Protein content of parental human T24 bladder cancer cells [1-395 of 2372]

T24 is a widely used human urinary bladder carcinoma cell line. Here the parental, drug-sensitive line was grown without antibiotics or chemotherapy drugs in IMDM with 10% fetal bovine serum. Whole-cell urea lysates were digested and measured by data-independent acquisition mass spectrometry. The parental line is the reference for derivatives selected for resistance to gemcitabine, cisplatin or both.

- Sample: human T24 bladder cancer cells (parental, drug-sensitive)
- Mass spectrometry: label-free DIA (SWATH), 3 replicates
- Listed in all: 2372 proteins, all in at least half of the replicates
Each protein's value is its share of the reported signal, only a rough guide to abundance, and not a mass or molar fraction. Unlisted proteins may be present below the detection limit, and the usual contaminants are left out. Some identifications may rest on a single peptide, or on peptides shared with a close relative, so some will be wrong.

1. MIF Macrophage migration inhibitory factor [P14174] [4%]
2. TUBB4B Tubulin beta-4B chain [P68371] [2.5%]
3. RPL22 Large ribosomal subunit protein eL22 [P35268] [0.99%]
4. H2AC21 Histone H2A type 2-B [Q8IUE6] [0.88%]
5. SRSF6 Serine/arginine-rich splicing factor 6 [Q13247] [0.63%]
6. H1-2 Histone H1.2 [P16403] [0.57%]
7. RPL24 Large ribosomal subunit protein eL24 [P83731] [0.51%]
8. ARPC5 Actin-related protein 2/3 complex subunit 5 [O15511] [0.49%]
9. KRT8 Keratin, type II cytoskeletal 8 [P05787] [0.48%]
10. SNRPD2 Small nuclear ribonucleoprotein Sm D2 [P62316] [0.39%]
11. SNRPF Small nuclear ribonucleoprotein F [P62306] [0.38%]
12. SUB1 Activated RNA polymerase II transcriptional coactivator p15 [P53999] [0.38%]
13. VIM Vimentin [P08670] [0.36%]
14. PTMS Parathymosin [P20962] [0.34%]
15. UAP1 UDP-N-acetylhexosamine pyrophosphorylase [Q16222] [0.34%]
16. RPS4X Small ribosomal subunit protein eS4, X isoform [P62701] [0.33%]
17. HMGB1 High mobility group protein B1 [P09429] [0.32%]
18. H1-3 Histone H1.3 [P16402] [0.31%]
19. ANXA8 Annexin A8 [P13928] [0.29%]
20. RPL19 Large ribosomal subunit protein eL19 [P84098] [0.29%]
21. S100A11 Protein S100-A11 [P31949] [0.29%]
22. UBE2V1 Ubiquitin-conjugating enzyme E2 variant 1 [Q13404] [0.28%]
23. KRT7 Keratin, type II cytoskeletal 7 [P08729] [0.28%]
24. PTGES3 Prostaglandin E synthase 3 [Q15185] [0.28%]
25. RPS2 Small ribosomal subunit protein uS5 [P15880] [0.27%]
26. MYL6 Myosin light polypeptide 6 [P60660] [0.27%]
27. TPM3 Tropomyosin alpha-3 chain [P06753] [0.27%]
28. LAMP1 Lysosome-associated membrane glycoprotein 1 [P11279] [0.26%]
29. CTSZ Cathepsin Z [Q9UBR2] [0.25%]
30. RPL29 Large ribosomal subunit protein eL29 [P47914] [0.25%]
31. RPL27A Large ribosomal subunit protein uL15 [P46776] [0.25%]
32. CLTA Clathrin light chain A [P09496] [0.24%]
33. CFL1 Cofilin-1 [P23528] [0.24%]
34. EEF1D Elongation factor 1-delta [P29692] [0.23%]
35. RPS12 Small ribosomal subunit protein eS12 [P25398] [0.23%]
36. STMN1 Stathmin [P16949] [0.22%]
37. LGALS1 Galectin-1 [P09382] [0.22%]
38. HNRNPM Heterogeneous nuclear ribonucleoprotein M [P52272] [0.22%]
39. PFDN1 Prefoldin subunit 1 [O60925] [0.22%]
40. HSPB1 Heat shock protein beta-1 [P04792] [0.22%]
41. RPL14 Large ribosomal subunit protein eL14 [P50914] [0.21%]
42. RACK1 Small ribosomal subunit protein RACK1 [P63244] [0.21%]
43. PTMA Prothymosin alpha [P06454] [0.21%]
44. C11orf98 Uncharacterized protein C11orf98 [E9PRG8] [0.21%]
45. RPL31 Large ribosomal subunit protein eL31 [P62899] [0.21%]
46. PSMB7 Proteasome subunit beta type-7 [Q99436] [0.21%]
47. PSMB6 Proteasome subunit beta type-6 [P28072] [0.21%]
48. RPL37A Large ribosomal subunit protein eL43 [P61513] [0.21%]
49. SRP14 Signal recognition particle 14 kDa protein [P37108] [0.21%]
50. KHDRBS1 KH domain-containing, RNA-binding, signal transduction-associated protein 1 [Q07666] [0.2%]
51. RPLP0 Large ribosomal subunit protein uL10 [P05388] [0.2%]
52. RPS24 Small ribosomal subunit protein eS24 [P62847] [0.2%]
53. PCNA Proliferating cell nuclear antigen [P12004] [0.2%]
54. EDF1 Endothelial differentiation-related factor 1 [O60869] [0.19%]
55. MYDGF Myeloid-derived growth factor [Q969H8] [0.19%]
56. EIF5A Eukaryotic translation initiation factor 5A-1 [P63241] [0.19%]
57. RPL35A Large ribosomal subunit protein eL33 [P18077] [0.19%]
58. RPL13A Large ribosomal subunit protein uL13 [P40429] [0.19%]
59. DPY30 Protein dpy-30 homolog [Q9C005] [0.18%]
60. RPL11 Large ribosomal subunit protein uL5 [P62913] [0.18%]
61. TXNDC17 Thioredoxin domain-containing protein 17 [Q9BRA2] [0.18%]
62. YBX3 Y-box-binding protein 3 [P16989] [0.18%]
63. PCBP1 Poly(rC)-binding protein 1 [Q15365] [0.18%]
64. PPP1R14B Protein phosphatase 1 regulatory subunit 14B [Q96C90] [0.18%]
65. CLNS1A Methylosome subunit pICln [P54105] [0.18%]
66. RPS18 Small ribosomal subunit protein uS13 [P62269] [0.18%]
67. NME2 Nucleoside diphosphate kinase B [P22392] [0.18%]
68. PFN1 Profilin-1 [P07737] [0.18%]
69. PARK7 Parkinson disease protein 7 [Q99497] [0.18%]
70. EEF1G Elongation factor 1-gamma [P26641] [0.18%]
71. RPS25 Small ribosomal subunit protein eS25 [P62851] [0.17%]
72. HSPA2 Heat shock-related 70 kDa protein 2 [P54652] [0.17%]
73. TPT1 Translationally-controlled tumor protein [P13693] [0.17%]
74. SERPINB2 Plasminogen activator inhibitor 2 [P05120] [0.17%]
75. HSP90B1 Endoplasmin [P14625] [0.16%]
76. TXNDC12 Thioredoxin domain-containing protein 12 [O95881] [0.16%]
77. RPS7 Small ribosomal subunit protein eS7 [P62081] [0.16%]
78. TPI1 Triosephosphate isomerase [P60174] [0.16%]
79. ZYX Zyxin [Q15942] [0.16%]
80. ZNF207 BUB3-interacting and GLEBS motif-containing protein ZNF207 [O43670] [0.16%]
81. CAPNS1 Calpain small subunit 1 [P04632] [0.16%]
82. GNL1 Guanine nucleotide-binding protein-like 1 [P36915] [0.16%]
83. MAPK1IP1L MAPK-interacting and spindle-stabilizing protein-like [Q8NDC0] [0.16%]
84. EEF1B2 Elongation factor 1-beta [P24534] [0.16%]
85. RPS26 Small ribosomal subunit protein eS26 [P62854] [0.15%]
86. RAN GTP-binding nuclear protein Ran [P62826] [0.15%]
87. SFPQ Splicing factor, proline- and glutamine-rich [P23246] [0.15%]
88. PFN2 Profilin-2 [P35080] [0.15%]
89. FUS RNA-binding protein FUS [P35637] [0.15%]
90. TBCA Tubulin-specific chaperone A [O75347] [0.15%]
91. TGM2 Protein-glutamine gamma-glutamyltransferase 2 [P21980] [0.14%]
92. FAU Ubiquitin-like FUBI-ribosomal protein eS30 fusion protein [P62861] [0.14%]
93. TPD52L2 Tumor protein D54 [O43399] [0.14%]
94. YWHAB 14-3-3 protein beta/alpha [P31946] [0.14%]
95. TAX1BP3 Tax1-binding protein 3 [O14907] [0.14%]
96. RPS15A Small ribosomal subunit protein uS8 [P62244] [0.14%]
97. JPT2 Jupiter microtubule associated homolog 2 [Q9H910] [0.14%]
98. CDC37 Hsp90 co-chaperone Cdc37 [Q16543] [0.14%]
99. KPNA2 Importin subunit alpha-1 [P52292] [0.13%]
100. RBM14 RNA-binding protein 14 [Q96PK6] [0.13%]
101. RPS10 Small ribosomal subunit protein eS10 [P46783] [0.13%]
102. YWHAQ 14-3-3 protein theta [P27348] [0.13%]
103. RPL4 Large ribosomal subunit protein uL4 [P36578] [0.13%]
104. PABPC1 Polyadenylate-binding protein 1 [P11940] [0.13%]
105. RPL12 Large ribosomal subunit protein uL11 [P30050] [0.13%]
106. RPL17 Large ribosomal subunit protein uL22 [P18621] [0.13%]
107. PFDN2 Prefoldin subunit 2 [Q9UHV9] [0.13%]
108. QTRT1 Queuine tRNA-ribosyltransferase catalytic subunit 1 [Q9BXR0] [0.12%]
109. PHB1 Prohibitin 1 [P35232] [0.12%]
110. RPS20 Small ribosomal subunit protein uS10 [P60866] [0.12%]
111. PRKCSH Glucosidase 2 subunit beta [P14314] [0.12%]
112. PGK1 Phosphoglycerate kinase 1 [P00558] [0.12%]
113. CLIC1 Chloride intracellular channel protein 1 [O00299] [0.12%]
114. RPS27A Ubiquitin-ribosomal protein eS31 fusion protein [P62979] [0.12%]
115. RNH1 Ribonuclease inhibitor [P13489] [0.12%]
116. GRB2 Growth factor receptor-bound protein 2 [P62993] [0.12%]
117. RABL3 Rab-like protein 3 [Q5HYI8] [0.12%]
118. DES Desmin [P17661] [0.12%]
119. FSCN1 Fascin [Q16658] [0.12%]
120. EIF6 Eukaryotic translation initiation factor 6 [P56537] [0.12%]
121. ATP6V1G1 V-type proton ATPase subunit G 1 [O75348] [0.12%]
122. TPM2 Tropomyosin beta chain [P07951] [0.12%]
123. ANP32B Acidic leucine-rich nuclear phosphoprotein 32 family member B [Q92688] [0.12%]
124. MANF Mesencephalic astrocyte-derived neurotrophic factor [P55145] [0.12%]
125. ALDOA Fructose-bisphosphate aldolase A [P04075] [0.12%]
126. RRM2 Ribonucleoside-diphosphate reductase subunit M2 [P31350] [0.12%]
127. RPL30 Large ribosomal subunit protein eL30 [P62888] [0.12%]
128. RPL34 Large ribosomal subunit protein eL34 [P49207] [0.12%]
129. KHSRP Far upstream element-binding protein 2 [Q92945] [0.11%]
130. RPL18 Large ribosomal subunit protein eL18 [Q07020] [0.11%]
131. HNRNPL Heterogeneous nuclear ribonucleoprotein L [P14866] [0.11%]
132. ATXN2L Ataxin-2-like protein [Q8WWM7] [0.11%]
133. FUBP1 Far upstream element-binding protein 1 [Q96AE4] [0.11%]
134. CARHSP1 Calcium-regulated heat-stable protein 1 [Q9Y2V2] [0.11%]
135. NPM1 Nucleophosmin [P06748] [0.11%]
136. LRG1 Leucine-rich alpha-2-glycoprotein [P02750] [0.11%]
137. HNRNPH1 Heterogeneous nuclear ribonucleoprotein H [P31943] [0.11%]
138. PTBP1 Polypyrimidine tract-binding protein 1 [P26599] [0.11%]
139. EIF3I Eukaryotic translation initiation factor 3 subunit I [Q13347] [0.11%]
140. RPLP1 Large ribosomal subunit protein P1 [P05386] [0.11%]
141. RPLP2 Large ribosomal subunit protein P2 [P05387] [0.11%]
142. PLOD2 Procollagen-lysine,2-oxoglutarate 5-dioxygenase 2 [O00469] [0.11%]
143. EIF1 Eukaryotic translation initiation factor 1 [P41567] [0.11%]
144. PSMD9 26S proteasome non-ATPase regulatory subunit 9 [O00233] [0.11%]
145. NACA4P Putative nascent polypeptide-associated complex subunit alpha-like protein [Q9BZK3] [0.11%]
146. RPS9 Small ribosomal subunit protein uS4 [P46781] [0.11%]
147. RPL7A Large ribosomal subunit protein eL8 [P62424] [0.11%]
148. FARSA Phenylalanine--tRNA ligase alpha subunit [Q9Y285] [0.11%]
149. CSRP1 Cysteine and glycine-rich protein 1 [P21291] [0.11%]
150. ELAVL1 ELAV-like protein 1 [Q15717] [0.11%]
151. RPS8 Small ribosomal subunit protein eS8 [P62241] [0.11%]
152. HEBP2 Heme-binding protein 2 [Q9Y5Z4] [0.11%]
153. PDIA4 Protein disulfide-isomerase A4 [P13667] [0.11%]
154. RHOC Rho-related GTP-binding protein RhoC [P08134] [0.11%]
155. S100A13 Protein S100-A13 [Q99584] [0.11%]
156. RPSA Small ribosomal subunit protein uS2 [P08865] [0.11%]
157. RPL10 Large ribosomal subunit protein uL16 [P27635] [0.11%]
158. EBNA1BP2 Probable rRNA-processing protein EBP2 [Q99848] [0.11%]
159. RPL18A Large ribosomal subunit protein eL20 [Q02543] [0.11%]
160. PRDX1 Peroxiredoxin-1 [Q06830] [0.11%]
161. SERBP1 SERPINE1 mRNA-binding protein 1 [Q8NC51] [0.11%]
162. HNRNPAB Heterogeneous nuclear ribonucleoprotein A/B [Q99729] [0.1%]
163. RPS19 Small ribosomal subunit protein eS19 [P39019] [0.1%]
164. CSTF2 Cleavage stimulation factor subunit 2 [P33240] [0.1%]
165. PAFAH1B2 Platelet-activating factor acetylhydrolase IB subunit alpha2 [P68402] [0.1%]
166. ILF2 Interleukin enhancer-binding factor 2 [Q12905] [0.1%]
167. ENO1 Alpha-enolase [P06733] [0.1%]
168. CHMP4A Charged multivesicular body protein 4a [Q9BY43] [0.1%]
169. TFG Protein TFG [Q92734] [0.1%]
170. FKBP3 Peptidyl-prolyl cis-trans isomerase FKBP3 [Q00688] [0.1%]
171. POLR2K DNA-directed RNA polymerases I, II, and III subunit RPABC4 [P53803] [0.1%]
172. HNRNPK Heterogeneous nuclear ribonucleoprotein K [P61978] [0.1%]
173. ANXA5 Annexin A5 [P08758] [0.1%]
174. HSPE1 10 kDa heat shock protein, mitochondrial [P61604] [0.1%]
175. UROD Uroporphyrinogen decarboxylase [P06132] [0.1%]
176. MAT2B Methionine adenosyltransferase 2 subunit beta [Q9NZL9] [0.1%]
177. ACAT2 Acetyl-CoA acetyltransferase, cytosolic [Q9BWD1] [0.1%]
178. SRSF3 Serine/arginine-rich splicing factor 3 [P84103] [0.1%]
179. PEBP1 Phosphatidylethanolamine-binding protein 1 [P30086] [0.1%]
180. MAPRE1 Microtubule-associated protein RP/EB family member 1 [Q15691] [0.1%]
181. RPL28 Large ribosomal subunit protein eL28 [P46779] [0.099%]
182. LSM3 U6 snRNA-associated Sm-like protein LSm3 [P62310] [0.099%]
183. RPS27 Small ribosomal subunit protein eS27 [P42677] [0.096%]
184. VBP1 Prefoldin subunit 3 [P61758] [0.096%]
185. CCT8 T-complex protein 1 subunit theta [P50990] [0.095%]
186. SF3B4 Splicing factor 3B subunit 4 [Q15427] [0.095%]
187. EIF3J Eukaryotic translation initiation factor 3 subunit J [O75822] [0.095%]
188. DDAH1 N(G),N(G)-dimethylarginine dimethylaminohydrolase 1 [O94760] [0.095%]
189. TMSB10 Thymosin beta-10 [P63313] [0.095%]
190. FLNA Filamin-A [P21333] [0.095%]
191. RPL6 Large ribosomal subunit protein eL6 [Q02878] [0.094%]
192. TPM4 Tropomyosin alpha-4 chain [P67936] [0.094%]
193. PDIA3 Protein disulfide-isomerase A3 [P30101] [0.094%]
194. ATOX1 Copper transport protein ATOX1 [O00244] [0.093%]
195. RPS6 Small ribosomal subunit protein eS6 [P62753] [0.093%]
196. TBCB Tubulin-folding cofactor B [Q99426] [0.093%]
197. RANBP1 Ran-specific GTPase-activating protein [P43487] [0.093%]
198. NPM3 Nucleoplasmin-3 [O75607] [0.092%]
199. BANF1 Barrier-to-autointegration factor [O75531] [0.092%]
200. RPS3 Small ribosomal subunit protein uS3 [P23396] [0.091%]
201. ABLIM1 Actin-binding LIM protein 1 [O14639] [0.091%]
202. EIF3F Eukaryotic translation initiation factor 3 subunit F [O00303] [0.09%]
203. PSMB4 Proteasome subunit beta type-4 [P28070] [0.09%]
204. DANCR Putative uncharacterized protein DANCR [P0C864] [0.09%]
205. PDAP1 28 kDa heat- and acid-stable phosphoprotein [Q13442] [0.09%]
206. PPP5C Serine/threonine-protein phosphatase 5 [P53041] [0.09%]
207. EIF3C Eukaryotic translation initiation factor 3 subunit C [Q99613] [0.089%]
208. S100A14 Protein S100-A14 [Q9HCY8] [0.089%]
209. EIF5 Eukaryotic translation initiation factor 5 [P55010] [0.088%]
210. SRSF1 Serine/arginine-rich splicing factor 1 [Q07955] [0.088%]
211. TUBB2B Tubulin beta-2B chain [Q9BVA1] [0.088%]
212. JPT1 Jupiter microtubule associated homolog 1 [Q9UK76] [0.088%]
213. FKBP2 Peptidyl-prolyl cis-trans isomerase FKBP2 [P26885] [0.088%]
214. RPL38 Large ribosomal subunit protein eL38 [P63173] [0.087%]
215. CDK1 Cyclin-dependent kinase 1 [P06493] [0.087%]
216. PGAM1 Phosphoglycerate mutase 1 [P18669] [0.085%]
217. ARPC4 Actin-related protein 2/3 complex subunit 4 [P59998] [0.085%]
218. RPS23 Small ribosomal subunit protein uS12 [P62266] [0.084%]
219. SRSF9 Serine/arginine-rich splicing factor 9 [Q13242] [0.084%]
220. EMG1 Ribosomal RNA small subunit methyltransferase NEP1 [Q92979] [0.084%]
221. RPS17 Small ribosomal subunit protein eS17 [P08708] [0.084%]
222. DDX5 Probable ATP-dependent RNA helicase DDX5 [P17844] [0.084%]
223. RBMX RNA-binding motif protein, X chromosome [P38159] [0.083%]
224. GSTO1 Glutathione S-transferase omega-1 [P78417] [0.082%]
225. RPL27 Large ribosomal subunit protein eL27 [P61353] [0.082%]
226. RPS3A Small ribosomal subunit protein eS1 [P61247] [0.082%]
227. PDCD6 Programmed cell death protein 6 [O75340] [0.082%]
228. DYNLRB1 Dynein light chain roadblock-type 1 [Q9NP97] [0.082%]
229. EXOSC3 Exosome complex component RRP40 [Q9NQT5] [0.082%]
230. LUC7L2 Putative RNA-binding protein Luc7-like 2 [Q9Y383] [0.082%]
231. APRT Adenine phosphoribosyltransferase [P07741] [0.081%]
232. MTHFD1 C-1-tetrahydrofolate synthase, cytoplasmic [P11586] [0.081%]
233. CD151 CD151 antigen [P48509] [0.08%]
234. MYH9 Myosin-9 [P35579] [0.08%]
235. POLR1G DNA-directed RNA polymerase I subunit RPA34 [O15446] [0.08%]
236. CSTB Cystatin-B [P04080] [0.079%]
237. MMP2 72 kDa type IV collagenase [P08253] [0.079%]
238. YWHAH 14-3-3 protein eta [Q04917] [0.079%]
239. DTD1 D-aminoacyl-tRNA deacylase 1 [Q8TEA8] [0.079%]
240. NUDC Nuclear migration protein nudC [Q9Y266] [0.079%]
241. ATP5PF ATP synthase peripheral stalk subunit F6, mitochondrial [P18859] [0.079%]
242. CHLSN Protein cholesin [Q9BRJ6] [0.078%]
243. RPL21 Large ribosomal subunit protein eL21 [P46778] [0.078%]
244. BCAS2 Pre-mRNA-splicing factor SPF27 [O75934] [0.078%]
245. PHGDH D-3-phosphoglycerate dehydrogenase [O43175] [0.078%]
246. SNRPD3 Small nuclear ribonucleoprotein Sm D3 [P62318] [0.077%]
247. UBE2N Ubiquitin-conjugating enzyme E2 N [P61088] [0.077%]
248. PRDX5 Peroxiredoxin-5, mitochondrial [P30044] [0.077%]
249. BTF3 Transcription factor BTF3 [P20290] [0.077%]
250. RPS11 Small ribosomal subunit protein uS17 [P62280] [0.076%]
251. CCT6A T-complex protein 1 subunit zeta [P40227] [0.076%]
252. EEF2 Elongation factor 2 [P13639] [0.076%]
253. RPL5 Large ribosomal subunit protein uL18 [P46777] [0.076%]
254. MDH1 Malate dehydrogenase, cytoplasmic [P40925] [0.076%]
255. PSMC2 26S proteasome regulatory subunit 7 [P35998] [0.076%]
256. PQBP1 Polyglutamine-binding protein 1 [O60828] [0.075%]
257. TRMT112 Multifunctional methyltransferase subunit TRM112-like protein [Q9UI30] [0.075%]
258. GAPDH Glyceraldehyde-3-phosphate dehydrogenase [P04406] [0.075%]
259. EEF1A2 Elongation factor 1-alpha 2 [Q05639] [0.075%]
260. H1-4 Histone H1.4 [P10412] [0.075%]
261. GPS1 COP9 signalosome complex subunit 1 [Q13098] [0.074%]
262. SOD1 Superoxide dismutase [Cu-Zn] [P00441] [0.074%]
263. LSM12 Protein LSM12 [Q3MHD2] [0.074%]
264. CNPY2 Protein canopy homolog 2 [Q9Y2B0] [0.074%]
265. ASCC2 Activating signal cointegrator 1 complex subunit 2 [Q9H1I8] [0.074%]
266. TXNL1 Thioredoxin-like protein 1 [O43396] [0.074%]
267. TNPO1 Transportin-1 [Q92973] [0.074%]
268. YWHAE 14-3-3 protein epsilon [P62258] [0.074%]
269. DNAJA1 DnaJ homolog subfamily A member 1 [P31689] [0.074%]
270. EIF4H Eukaryotic translation initiation factor 4H [Q15056] [0.074%]
271. TCP1 T-complex protein 1 subunit alpha [P17987] [0.074%]
272. RUVBL2 RuvB-like 2 [Q9Y230] [0.074%]
273. ZW10 Centromere/kinetochore protein zw10 homolog [O43264] [0.074%]
274. PDCD5 Programmed cell death protein 5 [O14737] [0.073%]
275. ACOT7 Cytosolic acyl coenzyme A thioester hydrolase [O00154] [0.073%]
276. DUOX1 Dual oxidase 1 [Q9NRD9] [0.073%]
277. COTL1 Coactosin-like protein [Q14019] [0.073%]
278. ACTR3 Actin-related protein 3 [P61158] [0.073%]
279. YBX1 Y-box-binding protein 1 [P67809] [0.073%]
280. ADSS2 Adenylosuccinate synthetase isozyme 2 [P30520] [0.072%]
281. NAP1L1 Nucleosome assembly protein 1-like 1 [P55209] [0.072%]
282. RPL3 Large ribosomal subunit protein uL3 [P39023] [0.072%]
283. TOLLIP Toll-interacting protein [Q9H0E2] [0.071%]
284. TXNRD1 Thioredoxin reductase 1, cytoplasmic [Q16881] [0.071%]
285. FLNB Filamin-B [O75369] [0.071%]
286. TRA2B Transformer-2 protein homolog beta [P62995] [0.071%]
287. RCC1 Regulator of chromosome condensation [P18754] [0.07%]
288. IMPA1 Inositol monophosphatase 1 [P29218] [0.07%]
289. TSSC4 U5 small nuclear ribonucleoprotein TSSC4 [Q9Y5U2] [0.07%]
290. VCP Transitional endoplasmic reticulum ATPase [P55072] [0.07%]
291. QPRT Nicotinate-nucleotide pyrophosphorylase [carboxylating] [Q15274] [0.07%]
292. HNRNPU Heterogeneous nuclear ribonucleoprotein U [Q00839] [0.07%]
293. ANXA1 Annexin A1 [P04083] [0.07%]
294. CALU Calumenin [O43852] [0.069%]
295. UBR7 Putative E3 ubiquitin-protein ligase UBR7 [Q8N806] [0.069%]
296. NUCKS1 Nuclear ubiquitous casein and cyclin-dependent kinase substrate 1 [Q9H1E3] [0.069%]
297. ARL3 ADP-ribosylation factor-like protein 3 [P36405] [0.069%]
298. PSMA3 Proteasome subunit alpha type-3 [P25788] [0.069%]
299. GLOD4 Glyoxalase domain-containing protein 4 [Q9HC38] [0.068%]
300. BICDL2 BICD family-like cargo adapter 2 [A1A5D9] [0.068%]
301. RPS13 Small ribosomal subunit protein uS15 [P62277] [0.068%]
302. DDX17 Probable ATP-dependent RNA helicase DDX17 [Q92841] [0.068%]
303. SEC23A Protein transport protein Sec23A [Q15436] [0.068%]
304. SAP30BP SAP30-binding protein [Q9UHR5] [0.068%]
305. ACP1 Low molecular weight phosphotyrosine protein phosphatase [P24666] [0.068%]
306. TOMM34 Mitochondrial import receptor subunit TOM34 [Q15785] [0.068%]
307. FKBP1A Peptidyl-prolyl cis-trans isomerase FKBP1A [P62942] [0.068%]
308. CAPZA1 F-actin-capping protein subunit alpha-1 [P52907] [0.068%]
309. HMGB2 High mobility group protein B2 [P26583] [0.068%]
310. COPS8 COP9 signalosome complex subunit 8 [Q99627] [0.067%]
311. ANXA2 Annexin A2 [P07355] [0.067%]
312. LMNA Prelamin-A/C [P02545] [0.067%]
313. COPB2 Coatomer subunit beta' [P35606] [0.067%]
314. PSMC6 26S proteasome regulatory subunit 10B [P62333] [0.066%]
315. SNU13 NHP2-like protein 1 [P55769] [0.066%]
316. DNTTIP2 Deoxynucleotidyltransferase terminal-interacting protein 2 [Q5QJE6] [0.066%]
317. SMARCB1 SWI/SNF-related matrix-associated actin-dependent regulator of chromatin subfamily B member 1 [Q12824] [0.066%]
318. CBFB Core-binding factor subunit beta [Q13951] [0.066%]
319. ARF4 ADP-ribosylation factor 4 [P18085] [0.066%]
320. AHCY Adenosylhomocysteinase [P23526] [0.065%]
321. ERP29 Endoplasmic reticulum resident protein 29 [P30040] [0.065%]
322. HNRNPA0 Heterogeneous nuclear ribonucleoprotein A0 [Q13151] [0.065%]
323. CBX1 Chromobox protein homolog 1 [P83916] [0.065%]
324. FKBP4 Peptidyl-prolyl cis-trans isomerase FKBP4 [Q02790] [0.065%]
325. CFDP1 Craniofacial development protein 1 [Q9UEE9] [0.065%]
326. HARS1 Histidine--tRNA ligase, cytoplasmic [P12081] [0.065%]
327. GTF2A1 Transcription initiation factor IIA subunit 1 [P52655] [0.065%]
328. RPL8 Large ribosomal subunit protein uL2 [P62917] [0.065%]
329. NAA50 N-alpha-acetyltransferase 50 [Q9GZZ1] [0.065%]
330. CCDC124 Coiled-coil domain-containing protein 124 [Q96CT7] [0.065%]
331. BOLA2 BolA-like protein 2 [Q9H3K6] [0.064%]
332. SAR1A Small COPII coat GTPase SAR1A [Q9NR31] [0.064%]
333. FEN1 Flap endonuclease 1 [P39748] [0.064%]
334. CAPZB F-actin-capping protein subunit beta [P47756] [0.064%]
335. SLC38A2 Sodium-coupled neutral amino acid symporter 2 [Q96QD8] [0.064%]
336. RPL36 Large ribosomal subunit protein eL36 [Q9Y3U8] [0.064%]
337. MYG1 MYG1 exonuclease [Q9HB07] [0.064%]
338. PSMA1 Proteasome subunit alpha type-1 [P25786] [0.064%]
339. KPNA6 Importin subunit alpha-7 [O60684] [0.064%]
340. JMJD7 Bifunctional peptidase and (3S)-lysyl hydroxylase JMJD7 [P0C870] [0.063%]
341. RBBP4 Histone-binding protein RBBP4 [Q09028] [0.063%]
342. WDR77 Methylosome protein WDR77 [Q9BQA1] [0.063%]
343. DPP4 Dipeptidyl peptidase 4 [P27487] [0.063%]
344. TYMS Thymidylate synthase [P04818] [0.063%]
345. PDLIM1 PDZ and LIM domain protein 1 [O00151] [0.062%]
346. CLTC Clathrin heavy chain 1 [Q00610] [0.062%]
347. KRT18 Keratin, type I cytoskeletal 18 [P05783] [0.062%]
348. SRSF5 Serine/arginine-rich splicing factor 5 [Q13243] [0.062%]
349. PAICS Bifunctional phosphoribosylaminoimidazole carboxylase/phosphoribosylaminoimidazole succinocarboxamide synthetase [P22234] [0.062%]
350. PSMA2 Proteasome subunit alpha type-2 [P25787] [0.061%]
351. SAFB Scaffold attachment factor B1 [Q15424] [0.061%]
352. PSMC1 26S proteasome regulatory subunit 4 [P62191] [0.061%]
353. ACTG1 Actin, cytoplasmic 2 [P63261] [0.061%]
354. SNRPA1 U2 small nuclear ribonucleoprotein A' [P09661] [0.061%]
355. XRCC5 X-ray repair cross-complementing protein 5 [P13010] [0.061%]
356. SARNP SAP domain-containing ribonucleoprotein [P82979] [0.061%]
357. SEC24C Protein transport protein Sec24C [P53992] [0.061%]
358. HSP90AA1 Heat shock protein HSP 90-alpha [P07900] [0.061%]
359. LYPLA1 Acyl-protein thioesterase 1 [O75608] [0.06%]
360. NUP43 Nucleoporin Nup43 [Q8NFH3] [0.06%]
361. DDX46 Probable ATP-dependent RNA helicase DDX46 [Q7L014] [0.06%]
362. LAMTOR5 Ragulator complex protein LAMTOR5 [O43504] [0.06%]
363. DDX39B Spliceosome RNA helicase DDX39B [Q13838] [0.06%]
364. HNRNPA1 Heterogeneous nuclear ribonucleoprotein A1 [P09651] [0.06%]
365. PSMA5 Proteasome subunit alpha type-5 [P28066] [0.06%]
366. VAMP3 Vesicle-associated membrane protein 3 [Q15836] [0.06%]
367. BOP1 Ribosome biogenesis protein BOP1 [Q14137] [0.06%]
368. RPL15 Large ribosomal subunit protein eL15 [P61313] [0.06%]
369. C1orf122 Uncharacterized protein C1orf122 [Q6ZSJ8] [0.06%]
370. PPIB Peptidyl-prolyl cis-trans isomerase B [P23284] [0.06%]
371. LRRC47 Leucine-rich repeat-containing protein 47 [Q8N1G4] [0.059%]
372. ATP5F1A ATP synthase F(1) complex subunit alpha, mitochondrial [P25705] [0.059%]
373. RNF114 E3 ubiquitin-protein ligase RNF114 [Q9Y508] [0.059%]
374. P4HB Protein disulfide-isomerase [P07237] [0.059%]
375. CDV3 Protein CDV3 homolog [Q9UKY7] [0.058%]
376. PSMB1 Proteasome subunit beta type-1 [P20618] [0.058%]
377. G3BP1 Ras GTPase-activating protein-binding protein 1 [Q13283] [0.058%]
378. MCM5 DNA replication licensing factor MCM5 [P33992] [0.058%]
379. RFC2 Replication factor C subunit 2 [P35250] [0.058%]
380. CBX3 Chromobox protein homolog 3 [Q13185] [0.058%]
381. GSPT1 Eukaryotic peptide chain release factor GTP-binding subunit ERF3A [P15170] [0.058%]
382. EXOSC1 Exosome complex component CSL4 [Q9Y3B2] [0.058%]
383. ACTA1 Actin, alpha skeletal muscle [P68133] [0.058%]
384. EIF4B Eukaryotic translation initiation factor 4B [P23588] [0.058%]
385. NOP2 28S rRNA (cytosine(4447)-C(5))-methyltransferase [P46087] [0.058%]
386. RHEB GTP-binding protein Rheb [Q15382] [0.058%]
387. SCRN1 Secernin-1 [Q12765] [0.057%]
388. PSMA6 Proteasome subunit alpha type-6 [P60900] [0.057%]
389. XRCC6 X-ray repair cross-complementing protein 6 [P12956] [0.057%]
390. DSTN Destrin [P60981] [0.057%]
391. LDHA L-lactate dehydrogenase A chain [P00338] [0.057%]
392. ANXA7 Annexin A7 [P20073] [0.057%]
393. CNN2 Calponin-2 [Q99439] [0.057%]
394. PABPC4 Polyadenylate-binding protein 4 [Q13310] [0.057%]
395. HMGB3 High mobility group protein B3 [O15347] [0.057%]

The most abundant proteins are typical of a proliferating cultured cell: ribosomal proteins, linker and core histones, splicing factors such as SRSF6, SNRPD2 and SNRPF, and actin-cytoskeleton regulators. Vimentin ranks high alongside the epithelial keratins 8 and 7, which fits the partly mesenchymal character of this line.